**Canis lupus SERPINA3 (SERPIN domain-containing protein) [F1PH87]**

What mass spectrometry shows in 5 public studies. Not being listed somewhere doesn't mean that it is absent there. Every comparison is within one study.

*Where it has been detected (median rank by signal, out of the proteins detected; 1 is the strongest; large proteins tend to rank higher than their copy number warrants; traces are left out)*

• cerebrospinal fluid	rank 32 of 1000 (1 study)
• blood plasma	rank 67 of 220 (1 study)
• mammary tumor	rank 820 of 2000 (1 study)

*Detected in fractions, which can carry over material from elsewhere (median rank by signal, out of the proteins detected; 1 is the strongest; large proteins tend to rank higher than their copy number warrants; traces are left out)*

• cerebrospinal fluid, depleted of abundant proteins	rank 30 of 1100 (1 study)
• cerebrospinal fluid, extracellular vesicles	rank 36 of 1300 (1 study)
• cerebrospinal fluid, SEC fraction 4	rank 53 of 1100 (1 study)
• cerebrospinal fluid, SEC fraction 5	rank 57 of 1200 (1 study)
• blood serum, depleted of abundant proteins	rank 34 of 370 (1 study)

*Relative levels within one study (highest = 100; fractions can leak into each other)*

• fractions of cerebrospinal fluid: depleted of abundant proteins 100, whole 83, extracellular vesicles 51, SEC fraction 4 45, down to SEC fraction 5 33

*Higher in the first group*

• uncomplicated babesiosis vs healthy [serum of domestic dogs]: 1.5-fold (n=18)
• complicated babesiosis vs healthy [serum of domestic dogs]: 1.5-fold (n=14)

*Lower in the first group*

• after splenectomy vs before splenectomy [albumin-depleted serum of dogs with precursor-targeted immune-mediated anemia]: 3.3-fold (n=4)

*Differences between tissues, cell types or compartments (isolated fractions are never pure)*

• SEC fraction 3 (EV-enriched) vs intact CSF [pooled cerebrospinal fluid from dogs]: 1.5-fold lower (n=3)